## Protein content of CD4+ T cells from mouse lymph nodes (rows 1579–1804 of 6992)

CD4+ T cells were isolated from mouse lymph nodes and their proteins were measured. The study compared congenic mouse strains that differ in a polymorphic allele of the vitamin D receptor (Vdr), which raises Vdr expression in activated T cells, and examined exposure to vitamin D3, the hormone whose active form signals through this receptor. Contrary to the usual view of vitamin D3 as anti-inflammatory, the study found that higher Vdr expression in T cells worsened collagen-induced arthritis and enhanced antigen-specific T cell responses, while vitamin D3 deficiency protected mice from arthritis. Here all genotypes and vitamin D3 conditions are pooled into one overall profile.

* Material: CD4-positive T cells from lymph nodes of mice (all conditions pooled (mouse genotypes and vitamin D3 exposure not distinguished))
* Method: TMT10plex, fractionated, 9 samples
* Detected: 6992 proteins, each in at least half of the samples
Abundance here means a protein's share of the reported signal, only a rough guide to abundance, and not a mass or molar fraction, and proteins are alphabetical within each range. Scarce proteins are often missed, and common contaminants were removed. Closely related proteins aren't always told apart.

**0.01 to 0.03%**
* Abi1 – Abl interactor 1
* Acads – Short-chain specific acyl-CoA dehydrogenase, mitochondrial
* Akr1c13 – Aldo-keto reductase family 1 member C13
* Alkbh5 – RNA demethylase ALKBH5
* Anapc5 – Anaphase-promoting complex subunit 5
* Anp32b – Acidic leucine-rich nuclear phosphoprotein 32 family member B
* Apaf1 – Apoptotic protease-activating factor 1
* Apool – MICOS complex subunit Mic27
* Arfgap2 – ADP-ribosylation factor GTPase-activating protein 2
* Arid4b – AT-rich interactive domain-containing protein 4B
* Arih1 – E3 ubiquitin-protein ligase ARIH1
* Armc8 – Armadillo repeat-containing protein 8
* Auh – Methylglutaconyl-CoA hydratase, mitochondrial
* Bach2 – Transcription regulator protein BACH2
* Bag1 – BAG family molecular chaperone regulator 1
* Bag6 – Large proline-rich protein BAG6
* Bcat2 – Branched-chain-amino-acid aminotransferase, mitochondrial
* Bccip – BRCA2 and CDKN1A-interacting protein
* Brd2 – Bromodomain-containing protein 2
* Capn2 – Calpain-2 catalytic subunit
* Capns1 – Calpain small subunit 1
* Ccnt1 – Cyclin-T1
* Cd2ap – CD2-associated protein
* Cdc23 – Cell division cycle protein 23 homolog
* Celf2 – CUGBP Elav-like family member 2
* Cenpc – Centromere protein C
* Cep55 – Centrosomal protein of 55 kDa
* Cert1 – Ceramide transfer protein
* Chtop – Chromatin target of PRMT1 protein
* Cnot2 – CCR4-NOT transcription complex subunit 2
* Cox6b1 – Cytochrome c oxidase subunit 6B1
* Crebbp – Histone lysine acetyltransferase CREBBP
* Csnk2a1 – Casein kinase II subunit alpha
* Csnk2b – Casein kinase II subunit beta
* Cstf1 – Cleavage stimulation factor subunit 1
* Ctps2 – CTP synthase 2
* Cyc1 – Cytochrome c1, heme protein, mitochondrial
* Dap3 – Small ribosomal subunit protein mS29
* Dctn2 – Dynactin subunit 2
* Ddx20 – Probable ATP-dependent RNA helicase DDX20
* Ddx47 – Probable ATP-dependent RNA helicase DDX47
* Ddx51 – ATP-dependent RNA helicase DDX51
* Ddx56 – Probable ATP-dependent RNA helicase DDX56
* Dhrs4 – Dehydrogenase/reductase SDR family member 4
* Dhx16 – Pre-mRNA-splicing factor ATP-dependent RNA helicase DHX16
* Dstn – Destrin
* Dut – Deoxyuridine 5'-triphosphate nucleotidohydrolase
* Eci1 – Enoyl-CoA delta isomerase 1, mitochondrial
* Edc3 – Enhancer of mRNA-decapping protein 3
* Edf1 – Endothelial differentiation-related factor 1
* Eif2d – Eukaryotic translation initiation factor 2D
* Eif4enif1 – Eukaryotic translation initiation factor 4E transporter
* Elp3 – Elongator complex protein 3
* Emc1 – ER membrane protein complex subunit 1
* Emg1 – Ribosomal RNA small subunit methyltransferase NEP1
* Esyt2 – Extended synaptotagmin-2
* Exoc4 – Exocyst complex component 4
* Fam107b – Protein FAM107B
* Fam114a2 – Protein FAM114A2
* Fam136a – Protein FAM136A
* Fdxr – NADPH:adrenodoxin oxidoreductase, mitochondrial
* Fkbp15 – FK506-binding protein 15
* Fkbp1a – Peptidyl-prolyl cis-trans isomerase FKBP1A
* Fubp3 – Far upstream element (FUSE) binding protein 3
* Gabpa – GA-binding protein alpha chain
* Gatad2a – Transcriptional repressor p66 alpha
* Ghitm – Growth hormone-inducible transmembrane protein
* Glmn – Glomulin
* Glo1 – Lactoylglutathione lyase
* Gmip – GEM-interacting protein
* Gnas – Guanine nucleotide-binding protein G(s) subunit alpha isoforms XLas
* Golga2 – Golgin subfamily A member 2
* Golga3 – Golgin subfamily A member 3
* Gpx4 – Phospholipid hydroperoxide glutathione peroxidase GPX4
* Gsto1 – Glutathione S-transferase omega-1
* H1-0 – Histone H1.0
* Hat1 – Histone acetyltransferase type B catalytic subunit
* Hdac7 – Histone deacetylase 7
* Hgs – Hepatocyte growth factor-regulated tyrosine kinase substrate
* Hsd17b12 – Very-long-chain 3-oxoacyl-CoA reductase
* Ifih1 – Interferon-induced helicase C domain-containing protein 1
* Ikbkb – Inhibitor of nuclear factor kappa-B kinase subunit beta
* Ilf2 – Interleukin enhancer-binding factor 2
* Ints3 – Integrator complex subunit 3
* Ints7 – Integrator complex subunit 7
* Irgm1 – Immunity-related GTPase family M protein 1
* Itgb1 – Integrin beta-1
* Kcnab2 – Voltage-gated potassium channel subunit beta-2
* Kdm2a – Lysine-specific demethylase 2A
* Kif21b – Kinesin-like protein KIF21B
* Kif2c – Kinesin-like protein KIF2C
* Kin – DNA/RNA-binding protein KIN17
* Kpna1 – Importin subunit alpha-5
* Ldhb – L-lactate dehydrogenase B chain
* Limd2 – LIM domain-containing protein 2
* Lims1 – LIM and senescent cell antigen-like-containing domain protein 1
* Lman1 – Protein ERGIC-53
* Lss – Lanosterol synthase
* Ly9 – T-lymphocyte surface antigen Ly-9
* Lypla2 – Acyl-protein thioesterase 2
* Lzic – Protein LZIC
* Mad2l1 – Mitotic spindle assembly checkpoint protein MAD2A
* Man2a1 – Alpha-mannosidase 2
* Map1s – Microtubule-associated protein 1S
* Mapk1 – Mitogen-activated protein kinase 1
* Mapk14 – Mitogen-activated protein kinase 14
* Mfap1 – Microfibrillar-associated protein 1
* Mia2 – Melanoma inhibitory activity protein 2
* Mrpl3 – Large ribosomal subunit protein uL3m
* Mrpl37 – Large ribosomal subunit protein mL37
* Mrps27 – Small ribosomal subunit protein mS27
* Mrps31 – Small ribosomal subunit protein mS31
* Mrps9 – Small ribosomal subunit protein uS9m
* Mtx2 – Metaxin-2
* Mydgf – Myeloid-derived growth factor
* Myg1 – MYG1 exonuclease
* Myo1c – Unconventional myosin-Ic
* N4bp2 – NEDD4-binding protein 2-like 2
* Nck1 – SH2/SH3 adapter protein Nck1
* Ndufa4 – Cytochrome c oxidase subunit NDUFA4
* Ndufa9 – NADH dehydrogenase [ubiquinone] 1 alpha subcomplex subunit 9, mitochondrial
* Ndufs2 – NADH dehydrogenase [ubiquinone] iron-sulfur protein 2, mitochondrial
* Nelfb – Negative elongation factor B
* Nfatc2 – Nuclear factor of activated T-cells, cytoplasmic 2
* Nfs1 – Cysteine desulfurase
* Nmral1 – NmrA-like family domain-containing protein 1
* Nmt2 – Glycylpeptide N-tetradecanoyltransferase 2
* Nob1 – RNA-binding protein NOB1
* Nudt21 – Cleavage and polyadenylation specificity factor subunit 5
* Nudt5 – ADP-sugar pyrophosphatase
* Nufip2 – FMR1-interacting protein NUFIP2
* Nup54 – Nuclear pore complex protein Nup54
* Otub1 – Ubiquitin thioesterase OTUB1
* Otulin – Ubiquitin thioesterase otulin
* Pacsin2 – Protein kinase C and casein kinase substrate in neurons protein 2
* Pbdc1 – Protein PBDC1
* Pc – Pyruvate carboxylase, mitochondrial
* Pfkm – ATP-dependent 6-phosphofructokinase, muscle type
* Phf5a – PHD finger-like domain-containing protein 5A
* Pik3r1 – Phosphatidylinositol 3-kinase regulatory subunit alpha
* Pip4k2b – Phosphatidylinositol 5-phosphate 4-kinase type-2 beta
* Plrg1 – Pleiotropic regulator 1
* Pola2 – DNA polymerase alpha subunit B
* Ppie – Peptidyl-prolyl cis-trans isomerase E
* Prkch – Protein kinase C eta type
* Prpf38a – Pre-mRNA-splicing factor 38A
* Psmb4 – Proteasome subunit beta type-4
* Psmd7 – 26S proteasome non-ATPase regulatory subunit 7
* Psmg1 – Proteasome assembly chaperone 1
* Psph – Phosphoserine phosphatase
* Pum2 – Pumilio homolog 2
* Pycard – Apoptosis-associated speck-like protein containing a CARD
* Pyhin1/Ifi214 – Pyrin and HIN domain-containing protein 1
* Rab27a – Ras-related protein Rab-27A
* Rab3gap2 – Rab3 GTPase-activating protein non-catalytic subunit
* Rab5c – Ras-related protein Rab-5C
* Racgap1 – Rac GTPase-activating protein 1
* Rad21 – Double-strand-break repair protein rad21 homolog
* Rbm5 – RNA-binding protein 5
* Rdh11 – Retinol dehydrogenase 11
* Rel – Proto-oncogene c-Rel
* Rfc3 – Replication factor C subunit 3
* Rfc4 – Replication factor C subunit 4
* Rmdn3 – Regulator of microtubule dynamics protein 3
* Rnf114 – E3 ubiquitin-protein ligase RNF114
* Rpa3 – Replication protein A 14 kDa subunit
* Rpl37 – Large ribosomal subunit protein eL37
* Rpl38 – Large ribosomal subunit protein eL38
* Rps28 – Small ribosomal subunit protein eS28
* Rrm2 – Ribonucleoside-diphosphate reductase subunit M2
* Rrp7a – Ribosomal RNA-processing protein 7 homolog A
* Sec16a – Protein transport protein Sec16A
* Sec61a1 – Protein transport protein Sec61 subunit alpha isoform 1
* Seh1l – Nucleoporin SEH1
* Sema4d – Semaphorin-4D
* Sfswap – Splicing factor, suppressor of white-apricot homolog
* Slc2a1 – Solute carrier family 2, facilitated glucose transporter member 1
* Slu7 – Pre-mRNA-splicing factor SLU7
* Smc6 – Structural maintenance of chromosomes protein 6
* Sms – Spermine synthase
* Sod2 – Superoxide dismutase [Mn], mitochondrial
* Srsf11 – Serine and arginine-rich splicing factor 11
* Srsf4 – Serine/arginine-rich splicing factor 4
* Stim1 – Stromal interaction molecule 1
* Stk26 – Serine/threonine-protein kinase 26
* Stk38 – Serine/threonine-protein kinase 38
* Strbp – Spermatid perinuclear RNA-binding protein
* Strn – Striatin
* Stxbp3 – Syntaxin-binding protein 3
* Sumo2 – Small ubiquitin-related modifier 2
* Synj1 – Synaptojanin-1
* Synrg – Synergin gamma
* Taok3 – Serine/threonine-protein kinase TAO3
* Tapbpl – Tapasin-related protein
* Tasor – Protein TASOR
* Tbca – Tubulin-specific chaperone A
* Tbcb – Tubulin-folding cofactor B
* Thoc5 – THO complex subunit 5 homolog
* Timm13 – Mitochondrial import inner membrane translocase subunit Tim13
* Tm9sf3 – Transmembrane 9 superfamily member 3
* Tmed10 – Transmembrane emp24 domain-containing protein 10
* Tnpo3 – Transportin-3
* Trim33 – E3 ubiquitin-protein ligase TRIM33
* Trir – Telomerase RNA component interacting RNase
* Trmt2a – tRNA (uracil-5-)-methyltransferase homolog A
* Ttc39b – Tetratricopeptide repeat protein 39B
* Txndc5 – Thioredoxin domain-containing protein 5
* Ubash3a – Ubiquitin-associated and SH3 domain-containing protein A
* Uchl5 – Ubiquitin carboxyl-terminal hydrolase isozyme L5
* Ugdh – UDP-glucose 6-dehydrogenase
* Unc45a – Protein unc-45 homolog A
* Urb1 – Nucleolar pre-ribosomal-associated protein 1
* Usp8 – Ubiquitin carboxyl-terminal hydrolase 8
* Utp11 – Probable U3 small nucleolar RNA-associated protein 11
* Vps13a – Intermembrane lipid transfer protein VPS13A
* Vps26b – Vacuolar protein sorting-associated protein 26B
* Vps4b – Vacuolar protein sorting-associated protein 4B
* Vwa8 – von Willebrand factor A domain-containing protein 8
* Wdr5 – WD repeat-containing protein 5
* Wrnip1 – ATPase WRNIP1
* Wtap – Pre-mRNA-splicing regulator WTAP
* Ythdf2 – YTH domain-containing family protein 2
* Zc3h14 – Zinc finger CCCH domain-containing protein 14
* Zcchc8 – Zinc finger CCHC domain-containing protein 8
* Zwint – Outer kinetochore KNL1 complex subunit ZWINT
* Zyx – Zyxin